**Trmt6 (tRNA (adenine(58)-N(1))-methyltransferase non-catalytic subunit TRM6), Drosophila melanogaster**

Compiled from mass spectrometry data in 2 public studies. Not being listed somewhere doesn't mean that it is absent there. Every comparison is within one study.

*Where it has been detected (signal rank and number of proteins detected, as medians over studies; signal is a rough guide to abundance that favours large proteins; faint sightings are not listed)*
• embryo; rank 1000 of 1600 (1 study)
• prepupa; rank 3100 of 6900 (1 study)
• larva; rank 2800 of 5000 (1 study)